## Monocarboxylate transporter 4 (SLC16A3), Homo sapiens [O15427] (entries 1 to 264 of 794)

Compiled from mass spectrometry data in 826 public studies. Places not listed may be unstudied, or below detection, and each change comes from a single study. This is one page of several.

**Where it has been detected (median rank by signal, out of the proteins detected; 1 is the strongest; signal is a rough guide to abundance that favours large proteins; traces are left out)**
- MFM223 and MDA-MB-231 cells  no. 270 of 6900 (1 study)
- CuFi-5 cells  no. 230 of 3700 (1 study)
- lymphoma cell lines  no. 450 of 9100 (1 study)
- HFE145 cells  no. 230 of 2400 (1 study)
- 3D bone model  no. 300 of 3300 (1 study)
- intestinal organoid monolayers (Homo sapiens with microbial community)  no. 420 of 6300 (1 study)
- cholangiocytes  no. 460 of 7500 (1 study)
- PSN1 cells  no. 520 of 8900 (1 study)
- AC16 cells  no. 470 of 6500 (2 studies, 430 to 510)
- H441 cells  no. 590 of 7600 (3 studies, 190 to 1200)
- intracellular in epithelial cells (Pseudomonas aeruginosa with Homo sapiens)  no. 450 of 4200 (1 study)
- CaOV3 cells  no. 520 of 5000 (1 study)
- RCC4 cells  no. 590 of 6300 (1 study)
- Huh7 cells  no. 640 of 7400 (9 studies, middle half 590 to 2300)
- placenta barrier model  no. 630 of 7000 (1 study)
- H460 cells  no. 410 of 3000 (1 study)
- KM12C cells  no. 620 of 6800 (1 study)
- sputum  no. 390 of 2600 (1 study)
- cultured breast cell line  no. 660 of 6900 (1 study)
- NCI-H292 cells  no. 620 of 6000 (1 study)
- iPSC-derived microglia  no. 670 of 6500 (3 studies, 360 to 2200)
- iPSC-derived retinal pigment epithelium  no. 720 of 7600 (1 study)
- SiHa cells (Homo sapiens with Human papillomavirus type 16)  no. 520 of 3900 (1 study)
- BEAS-2B cells  no. 420 of 2500 (3 studies, 280 to 1600)
- microglia  no. 740 of 7200 (1 study)
- SNU-423 cells  no. 710 of 6600 (1 study)
- MCF10A cells  no. 660 of 5600 (9 studies, middle half 500 to 940)
- blood outgrowth endothelial cells  no. 820 of 8300 (1 study)
- monocyte-derived macrophages  no. 680 of 5700 (7 studies, 560 to 1400)
- astrocytes (Homo sapiens with Severe acute respiratory syndrome coronavirus 2)  no. 680 of 5600 (1 study)
- HepAD38 cells  no. 610 of 4400 (1 study)
- HepG2 cells  no. 710 of 5800 (21 studies, middle half 410 to 1000)
- QH cells  no. 560 of 3500 (1 study)
- hTERT RPE-1 cells  no. 790 of 7100 (3 studies, 700 to 1500)
- SNU-C5 cells (Homo sapiens with Escherichia coli)  no. 930 of 9100 (1 study)
- hepatic stellate cells  no. 790 of 6400 (1 study)
- Huh7 cells (Homo sapiens with MERS coronavirus)  no. 830 of 6900 (1 study)
- lung microvascular endothelial cells  no. 680 of 4600 (1 study)
- hCMEC/D3 cells  no. 750 of 5500 (2 studies, 610 to 900)
- BLM cells  no. 900 of 7700 (1 study)
- HMC3 cells  no. 930 of 8100 (2 studies, 190 to 1700)
- bronchial epithelial cells  no. 710 of 4600 (2 studies, 560 to 850)
- SKM-1 cells  no. 810 of 6000 (1 study)
- embryo  no. 360 of 1200 (1 study)
- WI-38 cells  no. 530 of 2500 (1 study)
- HFF-1 cells (Homo sapiens with Human betaherpesvirus 5)  no. 760 of 5100 (1 study)
- proximal tubular epithelial cells  no. 850 of 6400 (1 study)
- SW620 cells  no. 870 of 6500 (5 studies, 520 to 2300)
- astrocytes (Homo sapiens with Human immunodeficiency virus 1 with Severe acute respiratory syndrome coronavirus 2)  no. 800 of 5600 (1 study)
- ABC-1 cells  no. 620 of 3300 (1 study)
- ARPE-19 cells  no. 890 of 6600 (2 studies, 410 to 1400)
- bone marrow mesenchymal stromal cells  no. 770 of 4800 (2 studies, 570 to 970)
- bronchial epithelial cells (Homo sapiens with Severe acute respiratory syndrome-related coronavirus)  no. 810 of 5400 (1 study)
- SNU-C5 cells  no. 1000 of 8000 (1 study)
- EGI-1 cells  no. 850 of 5800 (1 study)
- IMR-90 cells  no. 970 of 7500 (1 study)
- cerebral organoids  no. 990 of 7500 (3 studies, 940 to 2800)
- RPE1 cells  no. 770 of 4600 (3 studies, 770 to 1200)
- Huh7 cells (Homo sapiens with SARS coronavirus)  no. 920 of 6500 (1 study)
- HMy2.C1R cells  no. 1000 of 7700 (1 study)
- HEL cells  no. 860 of 5500 (1 study)
- PC-3 cells  no. 930 of 6400 (9 studies, middle half 690 to 1500)
- MM6 cells  no. 900 of 5900 (1 study)
- gingival fibroblasts (Homo sapiens with Human alphaherpesvirus 1)  no. 840 of 5200 (1 study)
- THP-1 cells (Homo sapiens with Mycobacterium marinum)  no. 650 of 3100 (1 study)
- GAMG cells  no. 980 of 7000 (2 studies, 630 to 1300)
- RERF-LC-KJ cells  no. 670 of 3300 (1 study)
- SW1990 cells  no. 990 of 7000 (1 study)
- pleura  no. 880 of 5500 (1 study)
- Mono-Mac-6 cells  no. 930 of 6000 (1 study)
- bone marrow stromal cells  no. 640 of 2800 (2 studies, 530 to 740)
- bronchial epithelial cells (Homo sapiens with Severe acute respiratory syndrome coronavirus 2)  no. 880 of 5400 (1 study)
- KM12SM cells  no. 990 of 6700 (1 study)
- HT-1080 cells  no. 860 of 5000 (5 studies, 530 to 1400)
- liver endothelial cells  no. 1100 of 8400 (1 study)
- MDA-MB-231-LM2 cells  no. 920 of 5600 (1 study)
- cultured cancer cells  no. 1100 of 8300 (1 study)
- limbal epithelial stem cells  no. 810 of 4100 (1 study)
- granulosa cells  no. 810 of 4000 (4 studies, 230 to 1000)
- HFF-1 cells  no. 880 of 4700 (4 studies, 800 to 1100)
- OCI-AML3 cells  no. 850 of 4300 (3 studies, 540 to 1100)
- monocytes (Homo sapiens with Zika virus)  no. 690 of 2800 (1 study)
- amniotic fluid cells  no. 690 of 2700 (1 study)
- podocytes  no. 680 of 2700 (2 studies, 670 to 700)
- HCT116 cells  no. 960 of 5300 (33 studies, middle half 600 to 1500)
- iPSC-derived endothelial cells  no. 1100 of 6700 (1 study)
- T24 cells  no. 1000 of 5700 (3 studies, 470 to 2200)
- DKFZ-BT66 cells  no. 1000 of 5700 (1 study)
- iPSC-derived midbrain progenitor cells  no. 1100 of 6700 (1 study)
- OECM-1 cells  no. 1100 of 6700 (1 study)
- PC-3 and PC-3M cells  no. 700 of 2600 (1 study)
- HFFF2 cells  no. 1100 of 6700 (1 study)
- Panc-1 cells  no. 1000 of 5600 (8 studies, middle half 790 to 1200)
- SK-OV-3 cells  no. 970 of 4900 (2 studies, 700 to 1200)
- cardiac endothelial cells  no. 1300 of 8400 (1 study)
- PLB-985 cells  no. 1100 of 5900 (1 study)
- pericytes  no. 1100 of 6500 (1 study)
- foreskin fibroblasts  no. 990 of 4900 (2 studies, 500 to 1500)
- maternal-fetal contact region  no. 490 of 1200 (1 study)
- lung endothelial cells  no. 1300 of 8500 (1 study)
- LPS141 cells  no. 1200 of 6600 (1 study)
- SW480 cells  no. 1200 of 6500 (9 studies, middle half 970 to 1800)
- LN-18 cells  no. 680 of 2300 (1 study)
- DU145 cells  no. 1100 of 6200 (2 studies, 970 to 1300)
- SK-MEL-147 cells  no. 1300 of 8000 (1 study)
- brain endothelial cells  no. 1400 of 8500 (1 study)
- MUTZ-3 cells  no. 950 of 4200 (1 study)
- tumor pericytes  no. 1100 of 5600 (1 study)
- iPSC-derived macrophages  no. 990 of 4500 (4 studies, 460 to 1800)
- cancer-associated fibroblasts  no. 1200 of 6700 (2 studies, 730 to 1700)
- HUVEC  no. 1200 of 6000 (7 studies, 610 to 1900)
- monocyte-derived mature dendritic cells (Homo sapiens with Human alphaherpesvirus 2)  no. 930 of 3900 (1 study)
- HBLAK cells  no. 740 of 2400 (1 study)
- HFF-1 cells (Homo sapiens with Monkeypox virus)  no. 830 of 3000 (1 study)
- THP-1 macrophages  no. 1000 of 4800 (8 studies, middle half 830 to 1200)
- kidney endothelial cells  no. 1400 of 8500 (1 study)
- SK-HEP-1 cells  no. 930 of 3600 (1 study)
- MV4-11 cells  no. 1200 of 6300 (6 studies, 410 to 1700)
- HFFF2 cells (Homo sapiens with Human betaherpesvirus 5)  no. 1300 of 6800 (1 study)
- fibroblasts  no. 1200 of 5700 (6 studies, 780 to 3000)
- hTERT-BJ-5ta fibroblasts  no. 760 of 2300 (1 study)
- EBC-1 cells  no. 1300 of 7100 (1 study)
- muscle-tendon tissue  no. 870 of 3000 (1 study)
- LX-2 cells  no. 1400 of 7300 (2 studies, 820 to 1900)
- iPSC-derived myoblasts  no. 1200 of 5700 (1 study)
- bladder cancer cell lines  no. 1100 of 4900 (1 study)
- CD8+ T cells  no. 870 of 2900 (1 study)
- MDA-MB-231 cells  no. 1100 of 4500 (33 studies, middle half 680 to 1400)
- U937 cells  no. 1200 of 5800 (5 studies, 480 to 2600)
- cancer cell lines  no. 1300 of 6600 (1 study)
- iPSC-derived astrocytes  no. 1400 of 6900 (2 studies, 1300 to 1400)
- macrophages  no. 980 of 3600 (2 studies, 790 to 1200)
- HFFF-TERT fibroblasts (Homo sapiens with human cytomegalovirus)  no. 1200 of 5800 (1 study)
- H1944 cells  no. 850 of 2700 (1 study)
- SIG-M5 cells  no. 1300 of 5800 (1 study)
- HBEC3-KT cells  no. 1100 of 4600 (1 study)
- EA.hy926 cells  no. 1500 of 7900 (2 studies, 1000 to 1900)
- H1299 cells  no. 1500 of 7500 (2 studies, 970 to 1900)
- blood neutrophils  no. 990 of 3500 (10 studies, middle half 700 to 1100)
- dermal fibroblasts  no. 1300 of 5700 (9 studies, middle half 680 to 1400)
- trophoblast stem cells  no. 1200 of 5200 (2 studies, 1000 to 1400)
- MRC-5 cells  no. 1300 of 5900 (1 study)
- HGEK-16 gingival keratinocytes (Homo sapiens with Aggregatibacter actinomycetemcomitans)  no. 990 of 3300 (1 study)
- THP-1 cells  no. 1200 of 5000 (16 studies, middle half 730 to 1300)
- CD4+ CAR-T cells  no. 1200 of 5100 (1 study)
- OKF6/TERT1 cells  no. 1100 of 4100 (1 study)
- N/TERT-1 keratinocytes  no. 1400 of 6900 (1 study)
- pericytes (Homo sapiens with Human immunodeficiency virus 1 with Severe acute respiratory syndrome coronavirus 2)  no. 1400 of 6500 (1 study)
- skin fibroblasts  no. 1100 of 4300 (8 studies, middle half 920 to 1200)
- NB4 cells  no. 1200 of 4900 (2 studies, 1100 to 1300)
- liver sinusoidal endothelial cells  no. 1400 of 6800 (1 study)
- monocyte-derived mature dendritic cells (Homo sapiens with Human alphaherpesvirus 1)  no. 1100 of 3900 (1 study)
- endothelial colony forming cells  no. 1600 of 8300 (1 study)
- 786-O cells  no. 650 of 1400 (2 studies, 360 to 940)
- monocyte-derived mature dendritic cells  no. 1100 of 3900 (1 study)
- HLE-B3 cells  no. 1200 of 4600 (1 study)
- HGEK-16 gingival keratinocytes (Homo sapiens with Aggregatibacter aphrophilus)  no. 1000 of 3300 (1 study)
- Capan-2 cells  no. 1300 of 4900 (1 study)
- blood platelets  no. 920 of 2600 (4 studies, 660 to 1200)
- Ewing sarcoma cells  no. 1600 of 7300 (1 study)
- nasal epithelium ALI culture (Homo sapiens with Severe acute respiratory syndrome coronavirus 2)  no. 1200 of 4300 (1 study)
- jejunal enteroids  no. 1500 of 6700 (1 study)
- HT-29 cells  no. 1700 of 8300 (4 studies, 1000 to 3000)
- iPSC-derived skeletal muscle cells  no. 630 of 1200 (1 study)
- MRC-5 cells (Homo sapiens with Simian adenovirus Y25 with Severe acute respiratory syndrome coronavirus 2)  no. 1400 of 5900 (1 study)
- H4 neuroglioma cells  no. 1100 of 3500 (1 study)
- iPSC-derived cardioids  no. 1200 of 4600 (1 study)
- SU.86.86 cells  no. 1600 of 7900 (1 study)
- mature monocyte-derived dendritic cells (Homo sapiens with human herpesvirus 2)  no. 1100 of 3800 (1 study)
- SNU-387 cells  no. 1500 of 6300 (2 studies, 780 to 2200)
- MOLM-13 cells  no. 1400 of 5800 (3 studies, 1400 to 2200)
- bone marrow mesenchymal progenitor cells  no. 1100 of 3500 (1 study)
- OCI-AML2 cells  no. 1300 of 5200 (2 studies, 970 to 1700)
- amnion  no. 860 of 2100 (1 study)
- mesangial cells  no. 1500 of 6800 (1 study)
- NCI-H1975 cells  no. 1400 of 5500 (2 studies, 950 to 1800)
- enteroids  no. 1500 of 6300 (1 study)
- PL-21 cells  no. 1400 of 5700 (1 study)
- myotubes  no. 950 of 2500 (3 studies, 800 to 1500)
- liver metastasis  no. 1600 of 7000 (1 study)
- carotid atherosclerotic plaque  no. 1300 of 4400 (1 study)
- low-grade serous ovarian cancer cells  no. 1100 of 3400 (1 study)
- MM1 cells  no. 1500 of 5900 (3 studies, 1300 to 3000)
- nasal epithelium ALI culture  no. 1300 of 4300 (1 study)
- U251 cells  no. 1400 of 5400 (3 studies, 1200 to 1700)
- alveolar type 2 epithelial cells  no. 980 of 2600 (1 study)
- bone marrow stromal stem cells  no. 1200 of 3700 (1 study)
- BxPC-3 cells  no. 930 of 2400 (1 study)
- LM3 cells  no. 1400 of 5300 (1 study)
- pericytes (Homo sapiens with Severe acute respiratory syndrome coronavirus 2)  no. 1600 of 6500 (1 study)
- A-498 cells  no. 1400 of 5300 (2 studies, 1200 to 1600)
- HPNE cells  no. 1400 of 4900 (1 study)
- A431 cells  no. 1700 of 7900 (3 studies, 1600 to 4500)
- HGEK-16 gingival keratinocytes (Homo sapiens with Aggregatibacter aphrophilus with Aggregatibacter actinomycetemcomitans)  no. 1100 of 3300 (1 study)
- gastric cancer cell lines  no. 1700 of 7500 (1 study)
- ML-2 cells  no. 1500 of 5800 (1 study)
- kidney tubular epithelial cells  no. 1900 of 9200 (1 study)
- Huh7 cells (Homo sapiens with Severe acute respiratory syndrome coronavirus 2)  no. 1700 of 7600 (1 study)
- bone marrow mesenchymal stem cells  no. 1500 of 5500 (2 studies, 1000 to 2000)
- urothelial tumoroids  no. 1300 of 3800 (1 study)
- valve interstitial cells  no. 1800 of 7600 (1 study)
- urothelial cells (Homo sapiens with BK polyomavirus)  no. 1800 of 7500 (1 study)
- platelets  no. 1200 of 3500 (4 studies, 790 to 1500)
- low-density neutrophils  no. 1200 of 3200 (1 study)
- iPSC-derived cardiac cells  no. 1700 of 6800 (1 study)
- urothelial tumor cells  no. 1200 of 3700 (1 study)
- SEM cells  no. 1800 of 8100 (1 study)
- pancreatic stellate cells  no. 1300 of 4200 (1 study)
- umbilical vein endothelial cells  no. 1600 of 5900 (3 studies, 1400 to 3400)
- OCI-AML5 cells  no. 1600 of 5900 (1 study)
- retinal pigment epithelium  no. 1800 of 7100 (1 study)
- OE33 cells  no. 1500 of 5500 (1 study)
- LM2 cells  no. 1800 of 7400 (1 study)
- articular chondrocytes  no. 1800 of 7200 (1 study)
- 1321N1 cells  no. 2200 of 11000 (1 study)
- KG-1 cells  no. 1600 of 6000 (1 study)
- HGEK-16 gingival keratinocytes  no. 1200 of 3100 (1 study)
- neutrophils  no. 1200 of 3100 (4 studies, 860 to 1300)
- astrocytes  no. 1500 of 4800 (2 studies, 670 to 2300)
- occipital artery  no. 1400 of 4200 (1 study)
- C3A cells  no. 1300 of 3400 (1 study)
- glioblastoma cells  no. 1700 of 6400 (3 studies, 1200 to 2400)
- RPTEC/TERT1 cells  no. 1200 of 3300 (2 studies, 1200 to 1300)
- urothelial cells  no. 1900 of 7500 (1 study)
- dermal lymphatic endothelial cells  no. 1500 of 4600 (1 study)
- head and neck squamous cell carcinoma tumor  no. 2100 of 9200 (1 study)
- H226 cells  no. 1200 of 3100 (1 study)
- AML cells  no. 1700 of 5800 (4 studies, 820 to 3000)
- H1688 cells  no. 1000 of 2200 (1 study)
- OVCAR-8 cells  no. 1700 of 6000 (1 study)
- monocytes  no. 1200 of 2900 (4 studies, 760 to 2100)
- intestinal epithelial cell monolayers  no. 1600 of 5500 (1 study)
- anterior lens capsule  no. 1600 of 5500 (1 study)
- MKN45 cells  no. 1100 of 2400 (1 study)
- THP-1 cells (Homo sapiens with Semliki Forest virus)  no. 1600 of 4900 (1 study)
- tumor-associated macrophages  no. 1500 of 4700 (2 studies, 1200 to 1800)
- cardiac fibroblasts  no. 1400 of 3900 (1 study)
- osteoblasts  no. 1900 of 7100 (1 study)
- endometrial organoids  no. 730 of 1100 (1 study)
- sonicate fluid  no. 1200 of 2700 (1 study)
- renal proximal tubular epithelial cells (Homo sapiens with BK polyomavirus)  no. 1900 of 7500 (1 study)
- U1 cells (Homo sapiens with Human immunodeficiency virus 1)  no. 1800 of 6400 (1 study)
- WM239A cells  no. 1900 of 7200 (1 study)
- pancreatic ductal adenocarcinoma cells  no. 870 of 1400 (1 study)
- SK-BR-3 cells  no. 1700 of 5600 (3 studies, 1200 to 3000)
- HPAF-II cells  no. 1200 of 2700 (3 studies, 980 to 1500)
- Caki-2 cells  no. 1300 of 3300 (1 study)
- UMRC-2 cells  no. 1100 of 2400 (1 study)
- circulating osteoprogenitor cells  no. 1200 of 2900 (1 study)
- midbrain organoids  no. 1800 of 6300 (1 study)
- bile duct  no. 1600 of 4600 (1 study)
- mesenchymal stem cells  no. 1600 of 4800 (4 studies, 490 to 2700)
- coronary artery smooth muscle cells  no. 1400 of 3600 (2 studies, 1200 to 1600)
- dermal microvascular endothelial cells  no. 1900 of 6700 (2 studies, 1800 to 2100)
- HMEC-1 cells  no. 1400 of 3300 (1 study)
- telencephalic organoids  no. 1800 of 5900 (1 study)
- triple-negative breast cancer cells  no. 1100 of 2300 (1 study)
- aortic endothelial cells  no. 1900 of 6100 (2 studies, 1700 to 2100)
- CD4+ T cells  no. 2100 of 7700 (2 studies)
- skeletal muscle fibers  no. 1100 of 2200 (6 studies, 470 to 1800)
- PNT1A cells  no. 1800 of 5300 (1 study)
- renal proximal tubular epithelial cells  no. 2100 of 7500 (1 study)
- thrombus  no. 840 of 1200 (1 study)
- HPDE cells  no. 1200 of 2500 (1 study)